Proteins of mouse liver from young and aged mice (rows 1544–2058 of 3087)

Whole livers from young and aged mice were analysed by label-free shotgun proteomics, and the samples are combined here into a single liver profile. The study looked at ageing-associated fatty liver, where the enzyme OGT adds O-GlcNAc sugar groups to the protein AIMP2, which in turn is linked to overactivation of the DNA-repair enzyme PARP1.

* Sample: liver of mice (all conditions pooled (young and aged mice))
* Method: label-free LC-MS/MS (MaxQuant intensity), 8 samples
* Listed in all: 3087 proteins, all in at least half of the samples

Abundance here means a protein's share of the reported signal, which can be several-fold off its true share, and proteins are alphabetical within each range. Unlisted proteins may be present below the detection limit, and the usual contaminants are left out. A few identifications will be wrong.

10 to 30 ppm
* Aarsd1 – Alanyl-tRNA editing protein Aarsd1
* Abcb10 – ATP-binding cassette sub-family B member 10, mitochondrial
* Abcf1 – ATP-binding cassette sub-family F member 1
* Abcf2 – ATP-binding cassette sub-family F member 2
* Acot4 – Peroxisomal succinyl-coenzyme A thioesterase
* Acss3 – Acyl-CoA synthetase short-chain family member 3, mitochondrial
* Actr1a – Alpha-centractin
* Adsl – Adenylosuccinate lyase
* Adss2 – Adenylosuccinate synthetase isozyme 2
* Ahcyl1 – S-adenosylhomocysteine hydrolase-like protein 1
* Aimp2 – Aminoacyl tRNA synthase complex-interacting multifunctional protein 2
* Akap1 – A-kinase anchor protein 1, mitochondrial
* Aldoc – Fructose-bisphosphate aldolase C
* Amfr – E3 ubiquitin-protein ligase AMFR
* Ankfy1 – Rabankyrin-5
* Anp32b – Acidic leucine-rich nuclear phosphoprotein 32 family member B
* Anxa11 – Annexin A11
* Ap2a1 – AP-2 complex subunit alpha-1
* Api5 – Apoptosis inhibitor 5
* Aprt – Adenine phosphoribosyltransferase
* Arf4 – ADP-ribosylation factor 4
* Arf6 – ADP-ribosylation factor 6
* Arhgdib – Rho GDP-dissociation inhibitor 2
* Arhgef12 – Rho guanine nucleotide exchange factor 12
* Arl8b – ADP-ribosylation factor-like protein 8B
* Arpc5l – Actin-related protein 2/3 complex subunit 5-like protein
* Asgr2 – Asialoglycoprotein receptor 2
* Atg7 – Ubiquitin-like modifier-activating enzyme ATG7
* Atp2b1 – Plasma membrane calcium-transporting ATPase 1
* Atp5pf – ATP synthase peripheral stalk subunit F6, mitochondrial
* Atp6v0d1 – V-type proton ATPase subunit d 1
* Azgp1 – Zinc-alpha-2-glycoprotein
* Bche – Cholinesterase
* Blvra – Biliverdin reductase A
* C2cd2 – C2 domain-containing protein 2
* C8a – Complement component C8 alpha chain
* C8g – Complement component C8 gamma chain
* Ca14 – Carbonic anhydrase 14
* Cask – Peripheral plasma membrane protein CASK
* Ccar2 – Cell cycle and apoptosis regulator protein 2
* Ccdc51 – Mitochondrial potassium channel
* Ccs – Copper chaperone for superoxide dismutase
* Cd1d1/Cd1d2 – Antigen-presenting glycoprotein CD1d1
* Cd36 – Platelet glycoprotein 4
* Cd47 – Leukocyte surface antigen CD47
* Cdo1 – Cysteine dioxygenase type 1
* Cenpv – Centromere protein V
* Cep70 – Centrosomal protein of 70 kDa
* Cfh – Complement factor H
* Chd4 – Chromodomain-helicase-DNA-binding protein 4
* Chmp4b – Charged multivesicular body protein 4b
* Chp1 – Calcineurin B homologous protein 1
* Cmah – Cytidine monophosphate-N-acetylneuraminic acid hydroxylase
* Cnn3 – Calponin-3
* Copg2 – Coatomer subunit gamma-2
* Cops7a – COP9 signalosome complex subunit 7a
* Coq3 – Ubiquinone biosynthesis O-methyltransferase, mitochondrial
* Coro1a – Coronin-1A
* Coro7 – Coronin-7
* Cpne1 – Copine-1
* Crk – Adapter molecule crk
* Cryl1 – Lambda-crystallin homolog
* Csnk2b – Casein kinase II subunit beta
* Ctnna2 – Catenin alpha-2
* Ctsc – Dipeptidyl peptidase 1
* Cul4a – Cullin-4A
* Dap3 – Small ribosomal subunit protein mS29
* Dbnl – Drebrin-like protein
* Dctn2 – Dynactin subunit 2
* Ddrgk1 – DDRGK domain-containing protein 1
* Ddx19a – ATP-dependent RNA helicase DDX19A
* Ddx21 – Nucleolar RNA helicase 2
* Ddx6 – Probable ATP-dependent RNA helicase DDX6
* Dennd4c – DENN domain-containing protein 4C
* Denr – Density-regulated protein
* Derl1 – Derlin-1
* Des – Desmin
* Dhcr7 – 7-dehydrocholesterol reductase
* Diaph1 – Protein diaphanous homolog 1
* Dpm1 – Dolichol-phosphate mannosyltransferase subunit 1
* Drg1 – Developmentally-regulated GTP-binding protein 1
* Dtx3l – E3 ubiquitin-protein ligase DTX3L
* Dync1i2 – Cytoplasmic dynein 1 intermediate chain 2
* Edf1 – Endothelial differentiation-related factor 1
* Eef1e1 – Eukaryotic translation elongation factor 1 epsilon-1
* Eif2b5 – Translation initiation factor eIF2B subunit epsilon
* Eif3m – Eukaryotic translation initiation factor 3 subunit M
* Eif4g3 – Eukaryotic translation initiation factor 4 gamma 3
* Elob – Elongin-B
* Elovl2 – Very long chain fatty acid elongase 2
* Elovl5 – Very long chain fatty acid elongase 5
* Emc7 – Endoplasmic reticulum membrane protein complex subunit 7
* Emc8 – ER membrane protein complex subunit 8
* Enpp3 – Ectonucleotide pyrophosphatase/phosphodiesterase family member 3
* Ergic1 – Endoplasmic reticulum-Golgi intermediate compartment protein 1
* Ewsr1 – RNA-binding protein EWS
* Fabp4 – Fatty acid-binding protein, adipocyte
* Fads1 – Acyl-CoA (8-3)-desaturase
* Fads2 – Acyl-CoA 6-desaturase
* Fam234a – Protein FAM234A
* Fkbp8 – Peptidyl-prolyl cis-trans isomerase FKBP8
* Flad1 – FAD synthase
* Flii – Protein flightless-1 homolog
* Flot1 – Flotillin-1
* Flot2 – Flotillin-2
* Fubp1 – Far upstream element-binding protein 1
* Fuom – Fucose mutarotase
* Fus – RNA-binding protein FUS
* Fxn – Frataxin, mitochondrial
* Gch1 – GTP cyclohydrolase 1
* Get3 – ATPase GET3
* Gfer – FAD-linked sulfhydryl oxidase ALR
* Ggact – Gamma-glutamylaminecyclotransferase
* Glrx – Glutaredoxin-1
* Gm2a – Ganglioside GM2 activator
* Gmfb – Glia maturation factor beta
* Gmppa – Mannose-1-phosphate guanylyltransferase regulatory subunit alpha
* Gna11 – Guanine nucleotide-binding protein subunit alpha-11
* Golga2 – Golgin subfamily A member 2
* Golga3 – Golgin subfamily A member 3
* Gorasp2 – Golgi reassembly-stacking protein 2
* Gps1 – COP9 signalosome complex subunit 1
* Gpx4 – Phospholipid hydroperoxide glutathione peroxidase GPX4
* Grb2 – Growth factor receptor-bound protein 2
* Guk1 – Guanylate kinase
* H1-3 – Histone H1.3
* H2ax – Histone H2AX
* Hdac1 – Histone deacetylase 1
* Helz2 – 3'-5' exoribonuclease HELZ2
* Hip1r – Huntingtin-interacting protein 1-related protein
* Hmox2 – Heme oxygenase 2
* Hnmt – Histamine N-methyltransferase
* Hnrnpa0 – Heterogeneous nuclear ribonucleoprotein A0
* Hnrnph2 – Heterogeneous nuclear ribonucleoprotein H2
* Hp1bp3 – Heterochromatin protein 1-binding protein 3
* Hras – GTPase HRas
* Hrg – Histidine-rich glycoprotein
* Hsd17b7 – 3-keto-steroid reductase/17-beta-hydroxysteroid dehydrogenase 7
* Hsd3b7 – 3 beta-hydroxysteroid dehydrogenase type 7
* Hspa4l – Heat shock 70 kDa protein 4L
* Idnk – Probable gluconokinase
* Ifitm3 – Interferon-induced transmembrane protein 3
* Ighg1 – Ig gamma-1 chain C region secreted form
* Igkc – Immunoglobulin kappa constant
* Ilf2 – Interleukin enhancer-binding factor 2
* Impdh2 – Inosine-5'-monophosphate dehydrogenase 2
* Inpp1 – Inositol polyphosphate 1-phosphatase
* Ipo5 – Importin-5
* Ipo7 – Importin-7
* Iqgap1 – Ras GTPase-activating-like protein IQGAP1
* Isoc2b – Isochorismatase domain-containing protein 2B
* Ist1 – IST1 homolog
* Itga1 – Integrin alpha-1
* Itpr1 – Inositol 1,4,5-trisphosphate-gated calcium channel ITPR1
* Itsn1 – Intersectin-1
* Kgd4 – Alpha-ketoglutarate dehydrogenase component 4
* Khdrbs1 – KH domain-containing, RNA-binding, signal transduction-associated protein 1
* L3hypdh – Trans-L-3-hydroxyproline dehydratase
* Larp1 – La-related protein 1
* Lpp – Lipoma-preferred partner homolog
* Lrba – Lipopolysaccharide-responsive and beige-like anchor protein
* Lrrc47 – Leucine-rich repeat-containing protein 47
* Lsr – Lipolysis-stimulated lipoprotein receptor
* Lum – Lumican
* Lyplal1 – Lysophospholipase-like protein 1
* M6pr – Cation-dependent mannose-6-phosphate receptor
* Mapre1 – Microtubule-associated protein RP/EB family member 1
* Mat2b – Methionine adenosyltransferase 2 subunit beta
* Mcts1 – Malignant T-cell-amplified sequence 1
* Mgll – Monoglyceride lipase
* Mmab – Corrinoid adenosyltransferase MMAB
* Mmgt1 – ER membrane protein complex subunit 5
* Mocos – Molybdenum cofactor sulfurase
* Mocs3 – Adenylyltransferase and sulfurtransferase MOCS3
* Mpi – Mannose-6-phosphate isomerase
* Mrpl15 – Large ribosomal subunit protein uL15m
* Mrpl38 – Large ribosomal subunit protein mL38
* Mrpl40 – Large ribosomal subunit protein mL40
* Mrpl46 – Large ribosomal subunit protein mL46
* Mrps23 – Small ribosomal subunit protein mS23
* Mrps27 – Small ribosomal subunit protein mS27
* Mrps34 – Small ribosomal subunit protein mS34
* Mrps5 – Small ribosomal subunit protein uS5m
* Mrps9 – Small ribosomal subunit protein uS9m
* Mrrf – Ribosome-recycling factor, mitochondrial
* Mtap – S-methyl-5'-thioadenosine phosphorylase
* Mthfs – 5-formyltetrahydrofolate cyclo-ligase
* Mtrr – Methionine synthase reductase
* Mtx1 – Metaxin-1
* Mup17 – Major urinary protein 17
* Mvk – Mevalonate kinase
* Myh14 – Myosin-14
* Naa15 – N-alpha-acetyltransferase 15, NatA auxiliary subunit
* Nags – N-acetylglutamate synthase, mitochondrial
* Napg – Gamma-soluble NSF attachment protein
* Nat2 – Arylamine N-acetyltransferase 2
* Ndufab1 – Acyl carrier protein, mitochondrial
* Ndufaf2 – NADH dehydrogenase [ubiquinone] 1 alpha subcomplex assembly factor 2
* Ndufb2 – NADH dehydrogenase [ubiquinone] 1 beta subcomplex subunit 2, mitochondrial
* Ndufv3 – NADH dehydrogenase [ubiquinone] flavoprotein 3, mitochondrial
* Nedd4 – E3 ubiquitin-protein ligase NEDD4
* Nfu1 – NFU1 iron-sulfur cluster scaffold homolog, mitochondrial
* Ngp – Neutrophilic granule protein
* Nln – Neurolysin, mitochondrial
* Nmral1 – NmrA-like family domain-containing protein 1
* Nop58 – Nucleolar protein 58
* Nrdc – Nardilysin
* Nudt21 – Cleavage and polyadenylation specificity factor subunit 5
* Nup210 – Nuclear pore membrane glycoprotein 210
* Orm1 – Alpha-1-acid glycoprotein 1
* Osbp – Oxysterol-binding protein 1
* Ostf1 – Osteoclast-stimulating factor 1
* Pabpn1 – Polyadenylate-binding protein 2
* Pafah1b2 – Platelet-activating factor acetylhydrolase IB subunit alpha2
* Pak2 – Serine/threonine-protein kinase PAK 2
* Pals2 – Protein PALS2
* Parp9 – Protein mono-ADP-ribosyltransferase PARP9
* Pcmt1 – Protein-L-isoaspartate(D-aspartate) O-methyltransferase
* Pdap1 – 28 kDa heat- and acid-stable phosphoprotein
* Pdk1 – [Pyruvate dehydrogenase (acetyl-transferring)] kinase isozyme 1, mitochondrial
* Pdxdc1 – Pyridoxal-dependent decarboxylase domain-containing protein 1
* Pex1 – Peroxisomal ATPase PEX1
* Pex14 – Peroxisomal membrane protein PEX14
* Pex16 – Peroxisomal membrane protein PEX16
* Pex19 – Peroxisomal biogenesis factor 19
* Pex6 – Peroxisomal ATPase PEX6
* Pgrmc2 – Membrane-associated progesterone receptor component 2
* Phkb – Phosphorylase b kinase regulatory subunit beta
* Polr2b – DNA-directed RNA polymerase II subunit RPB2
* Ppip5k2 – Inositol hexakisphosphate and diphosphoinositol-pentakisphosphate kinase 2
* Ppl – Periplakin
* Ppp1ca – Serine/threonine-protein phosphatase PP1-alpha catalytic subunit
* Ppp2ca – Serine/threonine-protein phosphatase 2A catalytic subunit alpha isoform
* Preb – Guanine nucleotide-exchange factor SEC12
* Prkaca – cAMP-dependent protein kinase catalytic subunit alpha
* Prkar1a – cAMP-dependent protein kinase type I-alpha regulatory subunit
* Prrc1 – Protein PRRC1
* Ptbp3 – Polypyrimidine tract-binding protein 3
* Ptcd3 – Small ribosomal subunit protein mS39
* Ptgfrn – Prostaglandin F2 receptor negative regulator
* Ptpa – Serine/threonine-protein phosphatase 2A activator
* Ptpn6 – Tyrosine-protein phosphatase non-receptor type 6
* Ptprd – Receptor-type tyrosine-protein phosphatase delta
* Ptrh2 – Peptidyl-tRNA hydrolase 2, mitochondrial
* Purb – Transcriptional regulator protein Pur-beta
* Pym1 – Partner of Y14 and mago
* Q8VE95 – UPF0598 protein C8orf82 homolog
* Rab5a – Ras-related protein Rab-5A
* Rab5b – Ras-related protein Rab-5B
* Rab9a – Ras-related protein Rab-9A
* Rabggta – Geranylgeranyl transferase type-2 subunit alpha
* Rad23a – UV excision repair protein RAD23 homolog A
* Rai14 – Ankycorbin
* Rala – Ras-related protein Ral-A
* Ranbp2 – E3 SUMO-protein ligase RanBP2
* Rbbp4 – Histone-binding protein RBBP4
* Rbp1 – Retinol-binding protein 1
* Rbpms – RNA-binding protein with multiple splicing
* Rer1 – Protein RER1
* Rnf213 – E3 ubiquitin-protein ligase RNF213
* Rpl36a – Large ribosomal subunit protein eL42
* Rras – Ras-related protein R-Ras
* Rtn4ip1 – NAD(P)H oxidoreductase RTN4IP1, mitochondrial
* Rufy1 – RUN and FYVE domain-containing protein 1
* Ruvbl1 – RuvB-like 1
* Ruvbl2 – RuvB-like 2
* Sar1a – Small COPII coat GTPase SAR1A
* Scamp1 – Secretory carrier-associated membrane protein 1
* Scamp3 – Secretory carrier-associated membrane protein 3
* Sco1 – Protein SCO1 homolog, mitochondrial
* Sec11a – Signal peptidase complex catalytic subunit SEC11A
* Sec16a – Protein transport protein Sec16A
* Sec23ip – SEC23-interacting protein
* Sec61g – Protein transport protein Sec61 subunit gamma
* Sec62 – Translocation protein SEC62
* Sel1l – Protein sel-1 homolog 1
* Serping1 – Plasma protease C1 inhibitor
* Sf1 – Splicing factor 1
* Sf3a1 – Splicing factor 3A subunit 1
* Sf3a3 – Splicing factor 3A subunit 3
* Sfxn5 – Sideroflexin-5
* Sgpl1 – Sphingosine-1-phosphate lyase 1
* Sigmar1 – Sigma non-opioid intracellular receptor 1
* Sirt2 – NAD-dependent protein deacetylase sirtuin-2
* Sirt5 – NAD-dependent protein deacylase sirtuin-5, mitochondrial
* Skp1 – S-phase kinase-associated protein 1
* Slc22a1 – Solute carrier family 22 member 1
* Snrpe – Small nuclear ribonucleoprotein E
* Sorbs2 – Sorbin and SH3 domain-containing protein 2
* Spcs3 – Signal peptidase complex subunit 3
* Spta1 – Spectrin alpha chain, erythrocytic 1
* Sptb – Spectrin beta chain, erythrocytic
* Srsf4 – Serine/arginine-rich splicing factor 4
* Stard5 – StAR-related lipid transfer protein 5
* Stat1 – Signal transducer and activator of transcription 1
* Stat5b/Stat5a – Signal transducer and activator of transcription 5B
* Sts – Steryl-sulfatase
* Stt3b – Dolichyl-diphosphooligosaccharide--protein glycosyltransferase subunit STT3B
* Stx4 – Syntaxin-4
* Stx8 – Syntaxin-8
* Sugct – Succinyl-CoA:glutarate CoA-transferase
* Sugt1 – Protein SGT1 homolog
* Sumo2 – Small ubiquitin-related modifier 2
* Surf1 – Surfeit locus protein 1
* Synj2bp – Synaptojanin-2-binding protein
* Taco1 – Translational activator of cytochrome c oxidase 1
* Tapbp – Tapasin
* Tbcel – Tubulin-specific chaperone cofactor E-like protein
* Tbl2 – Transducin beta-like protein 2
* Tfr2 – Transferrin receptor protein 2
* Thrap3 – Thyroid hormone receptor-associated protein 3
* Timm13 – Mitochondrial import inner membrane translocase subunit Tim13
* Timm17b – Mitochondrial import inner membrane translocase subunit Tim17-B
* Timm8a1/Timm8a2 – Mitochondrial import inner membrane translocase subunit Tim8 A
* Tjp2 – Tight junction protein 2
* Tmed5 – Transmembrane emp24 domain-containing protein 5
* Tmem126a – Transmembrane protein 126A
* Tmem14c – Transmembrane protein 14C
* Tmem19 – Transmembrane protein 19
* Tmpo – Lamina-associated polypeptide 2, isoforms beta/delta/epsilon/gamma
* Tnks1bp1 – 182 kDa tankyrase-1-binding protein
* Tpm2 – Tropomyosin beta chain
* Tsfm – Elongation factor Ts, mitochondrial
* Tsn – Translin
* Tubb6 – Tubulin beta-6 chain
* Txndc17 – Thioredoxin domain-containing protein 17
* U2af1 – Splicing factor U2AF 35 kDa subunit
* U2af2 – Splicing factor U2AF 65 kDa subunit
* Ube2k – Ubiquitin-conjugating enzyme E2 K
* Ubxn1 – UBX domain-containing protein 1
* Ubxn4 – UBX domain-containing protein 4
* Uchl5 – Ubiquitin carboxyl-terminal hydrolase isozyme L5
* Umps – Uridine 5'-monophosphate synthase
* Usp47 – Ubiquitin carboxyl-terminal hydrolase 47
* Vmp1 – Vacuole membrane protein 1
* Vps52 – Vacuolar protein sorting-associated protein 52 homolog
* Wbp2 – WW domain-binding protein 2
* Xpo1 – Exportin-1
* Xrn1 – 5'-3' exoribonuclease 1
* Ykt6 – Synaptobrevin homolog YKT6
* Ylpm1 – YLP motif-containing protein 1
* Zbtb8os – Protein archease

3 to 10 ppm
* Abca8b – ABC-type organic anion transporter ABCA8B
* Acin1 – Apoptotic chromatin condensation inducer in the nucleus
* Acnat1 – Acyl-coenzyme A amino acid N-acyltransferase 1
* Acsl4 – Long-chain-fatty-acid--CoA ligase 4
* Afdn – Afadin
* Agk – Acylglycerol kinase, mitochondrial
* Akr1c18 – Aldo-keto reductase family 1 member C18
* Ap1g1 – AP-1 complex subunit gamma-1
* Ap2s1 – AP-2 complex subunit sigma
* Ap3d1 – AP-3 complex subunit delta-1
* Apip – Methylthioribulose-1-phosphate dehydratase
* Apoa5 – Apolipoprotein A-V
* Apoc3 – Apolipoprotein C-III
* Arfgef2 – Brefeldin A-inhibited guanine nucleotide-exchange protein 2
* Arl6ip5 – PRA1 family protein 3
* Arsb – Arylsulfatase B
* Arvcf – Splicing regulator ARVCF
* Atad1 – Outer mitochondrial transmembrane helix translocase
* Atp6v1g1 – V-type proton ATPase subunit G 1
* Atp6v1h – V-type proton ATPase subunit H
* Bola1 – BolA-like protein 1
* Bpgm – Bisphosphoglycerate mutase
* Btd – Biotinidase
* Ccar1 – Cell division cycle and apoptosis regulator protein 1
* Cgnl1 – Cingulin-like protein 1
* Clptm1 – Putative lipid scramblase CLPTM1
* Cnot1 – CCR4-NOT transcription complex subunit 1
* Col6a1 – Collagen alpha-1(VI) chain
* Commd3 – COMM domain-containing protein 3
* Commd9 – COMM domain-containing protein 9
* Cops2 – COP9 signalosome complex subunit 2
* Cops5 – COP9 signalosome complex subunit 5
* Cops6 – COP9 signalosome complex subunit 6
* Cops7b – COP9 signalosome complex subunit 7b
* Crat – Carnitine O-acetyltransferase
* Cxadr – Coxsackievirus and adenovirus receptor homolog
* Czib – CXXC motif containing zinc binding protein
* Dazap1 – DAZ-associated protein 1
* Ddx46 – Probable ATP-dependent RNA helicase DDX46
* Dhx29 – ATP-dependent RNA helicase DHX29
* Dkc1 – H/ACA ribonucleoprotein complex subunit DKC1
* Dpp9 – Dipeptidyl peptidase 9
* Dsg2 – Desmoglein-2
* Ece1 – Endothelin-converting enzyme 1
* Eif2b2 – Translation initiation factor eIF2B subunit beta
* Eloc – Elongin-C
* Emc3 – ER membrane protein complex subunit 3
* Eml4 – Echinoderm microtubule-associated protein-like 4
* Eno2 – Gamma-enolase
* Eps15 – Epidermal growth factor receptor substrate 15
* Exoc4 – Exocyst complex component 4
* Fkbp11 – Peptidyl-prolyl cis-trans isomerase FKBP11
* Fnta – Protein farnesyltransferase/geranylgeranyltransferase type-1 subunit alpha
* Fxr1 – RNA-binding protein FXR1
* Fyco1 – FYVE and coiled-coil domain-containing protein 1
* G6pdx – Glucose-6-phosphate 1-dehydrogenase X
* Gfm2 – Ribosome-releasing factor 2, mitochondrial
* Glb1 – Beta-galactosidase
* Gna13 – Guanine nucleotide-binding protein subunit alpha-13
* Gpld1 – Phosphatidylinositol-glycan-specific phospholipase D
* Gripap1 – GRIP1-associated protein 1
* Hexa – Beta-hexosaminidase subunit alpha
* Hexb – Beta-hexosaminidase subunit beta
* Hmgn5 – High mobility group nucleosome-binding domain-containing protein 5
* Hspa13 – Heat shock 70 kDa protein 13
* Hspb1 – Heat shock protein beta-1
* Htatip2 – Protein HTATIP2
* Htra2 – Serine protease HTRA2, mitochondrial
* Htt – Huntingtin
* Ighg2b – Immunoglobulin heavy constant gamma 2B
* Irf3 – Interferon regulatory factor 3
* Itga5 – Integrin alpha-5
* Kif1b – Kinesin-like protein KIF1B
* Kpna1 – Importin subunit alpha-5
* Kpna3 – Importin subunit alpha-4
* Ktn1 – Kinectin
* Lclat1 – Lysocardiolipin acyltransferase 1
* Ldah – Lipid droplet-associated hydrolase
* Ldlr – Low-density lipoprotein receptor
* Lgals3bp – Galectin-3-binding protein
* Lmf1 – Lipase maturation factor 1
* Lmf2 – Lipase maturation factor 2
* Lpcat3 – Lysophospholipid acyltransferase 5
* Lpgat1 – Acyl-CoA:lysophosphatidylglycerol acyltransferase 1
* Lss – Lanosterol synthase
* Luc7l2 – Putative RNA-binding protein Luc7-like 2
* Magt1 – Dolichyl-diphosphooligosaccharide--protein glycosyltransferase subunit MAGT1
* Mal2 – Protein MAL2
* Man1a1 – Mannosyl-oligosaccharide 1,2-alpha-mannosidase IA
* Maoa – Amine oxidase [flavin-containing] A
* Mbl2 – Mannose-binding protein C
* Mcat – Malonyl-CoA-acyl carrier protein transacylase, mitochondrial
* Mdp1 – Magnesium-dependent phosphatase 1
* Metap1 – Methionine aminopeptidase 1
* Mrpl41 – Large ribosomal subunit protein mL41
* Mrpl43 – Large ribosomal subunit protein mL43
* Mrps15 – Small ribosomal subunit protein uS15m
* Mrps30 – Large ribosomal subunit protein mL65
* Mrps31 – Small ribosomal subunit protein mS31
* Mtfp1 – Mitochondrial fission process protein 1
* Myh11 – Myosin-11
* Naa50 – N-alpha-acetyltransferase 50
* Nat8 – N-acetyltransferase 8
* Ndufaf4 – NADH dehydrogenase [ubiquinone] 1 alpha subcomplex assembly factor 4
* Nedd8 – Ubiquitin-like protein NEDD8
* Nme3 – Nucleoside diphosphate kinase 3
* Nnmt – Nicotinamide N-methyltransferase
* Nudcd2 – NudC domain-containing protein 2
* Opa3 – Optic atrophy 3 protein homolog
* Osbpl1a – Oxysterol-binding protein-related protein 1
* Oxsr1 – Serine/threonine-protein kinase OSR1
* P01878 – Ig alpha chain C region
* Parva – Alpha-parvin
* Pctp – Phosphatidylcholine transfer protein
* Pdk2 – [Pyruvate dehydrogenase (acetyl-transferring)] kinase isozyme 2, mitochondrial
* Pex11g – Peroxisomal membrane protein 11C
* Pgp – Glycerol-3-phosphate phosphatase
* Phkg2 – Phosphorylase b kinase gamma catalytic chain, liver/testis isoform
* Pir – Pirin
* Pnpt1 – Polyribonucleotide nucleotidyltransferase 1, mitochondrial
* Polr2a – DNA-directed RNA polymerase II subunit RPB1
* Ppil1 – Peptidyl-prolyl cis-trans isomerase-like 1
* Ppm1f – Protein phosphatase 1F
* Ppp1cb – Serine/threonine-protein phosphatase PP1-beta catalytic subunit
* Prox1 – Prospero homeobox protein 1
* Prpf6 – Pre-mRNA-processing factor 6
* Psmb10 – Proteasome subunit beta type-10
* Psmb9 – Proteasome subunit beta type-9
* Psme3 – Proteasome activator complex subunit 3
* Psme4 – Proteasome activator complex subunit 4
* Rab21 – Ras-related protein Rab-21
* Rab4a – Ras-related protein Rab-4A
* Rab8a – Ras-related protein Rab-8A
* Rbm14 – RNA-binding protein 14
* Rbm25 – RNA-binding protein 25
* Rbm8a – RNA-binding protein 8A
* Rbp4 – Retinol-binding protein 4
* Rhot1 – Mitochondrial Rho GTPase 1
* Rigi – Antiviral innate immune response receptor RIG-I
* Rtn3 – Reticulon-3
* Rtn4 – Reticulon-4
* Sdhc – Succinate dehydrogenase cytochrome b560 subunit, mitochondrial
* Sdsl – Serine dehydratase-like
* Sepsecs – O-phosphoseryl-tRNA(Sec) selenium transferase
* Septin4 – Septin-4
* Skic8 – Superkiller complex protein 8
* Slc29a1 – Equilibrative nucleoside transporter 1
* Slc38a4 – Sodium-coupled neutral amino acid transporter 4
* Slc39a7 – Zinc transporter SLC39A7
* Slc6a12 – Sodium- and chloride-dependent betaine transporter
* Slirp – SRA stem-loop-interacting RNA-binding protein, mitochondrial
* Slk – STE20-like serine/threonine-protein kinase
* Smarcc2 – SWI/SNF complex subunit SMARCC2
* Snrpb/Snrpn – Small nuclear ribonucleoprotein-associated protein B
* Snrpd1 – Small nuclear ribonucleoprotein Sm D1
* Snrpd3 – Small nuclear ribonucleoprotein Sm D3
* Stab2 – Stabilin-2
* Stau1 – Double-stranded RNA-binding protein Staufen homolog 1
* Stx12 – Syntaxin-12
* Stx5 – Syntaxin-5
* Timm22 – Mitochondrial import inner membrane translocase subunit Tim22
* Timm29 – Mitochondrial import inner membrane translocase subunit Tim29
* Timmdc1 – Complex I assembly factor TIMMDC1, mitochondrial
* Tnpo1 – Transportin-1
* Tollip – Toll-interacting protein
* Tpm1 – Tropomyosin alpha-1 chain
* Trabd – TraB domain-containing protein
* Ttll12 – Tubulin--tyrosine ligase-like protein 12
* Tymp – Thymidine phosphorylase
* Ube4a – Ubiquitin conjugation factor E4 A
* Ube4b – Ubiquitin conjugation factor E4 B
* Ufm1 – Ubiquitin-fold modifier 1
* Vps4b – Vacuolar protein sorting-associated protein 4B